# Polar metabolites of wild-type mouse tibialis anterior muscle

Tibialis anterior muscles from wild-type mice were extracted and analysed by hydrophilic interaction chromatography-mass spectrometry in negative ion mode. The panel covers amino acids, nucleotides and their breakdown products, sugar phosphates, nucleotide sugars and some free fatty acids.

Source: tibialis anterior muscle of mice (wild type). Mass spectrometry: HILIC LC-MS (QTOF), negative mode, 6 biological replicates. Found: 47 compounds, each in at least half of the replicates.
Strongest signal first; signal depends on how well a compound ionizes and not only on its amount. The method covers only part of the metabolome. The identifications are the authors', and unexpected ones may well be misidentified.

1. Taurine
2. IMP
3. Palmitic acid
4. Valine
5. Oleic acid
6. Stearic acid
7. Creatine
8. Glutamine
9. Alanine
10. Glutathione disulfide
11. Glutamic acid
12. Hypoxanthine
13. Histidine
14. Inosine
15. Phenylalanine
16. Glucose
17. Xanthine
18. Aspartic acid
19. Lysine
20. Tyrosine
21. Gluconic acid
22. UMP
23. Proline
24. GMP
25. Asparagine
26. Serine
27. Phosphoserine
28. UTP
29. Glucose 6-phosphate
30. Methionine
31. Arginine
32. Citrulline
33. Threonine
34. Homocysteic acid
35. Tryptophan
36. Pantothenic acid
37. UDP-N-acetylglucosamine
38. UDP-glucose
39. Glutathione
40. Glycerol 3-phosphate
41. Uric acid
42. N-Acetylglucosamine 1-phosphate
43. UDP
44. GDP
45. Phosphocreatine
46. Phosphoenolpyruvic acid | detected in 5 of 6
47. UDP-glucuronic acid | detected in 3 of 6

Taurine leads by a wide margin, which is typical of skeletal muscle. IMP, inosine and hypoxanthine are high relative to phosphocreatine, which may reflect breakdown of ATP and phosphocreatine during sample handling. Energy-related metabolites should therefore be read with caution.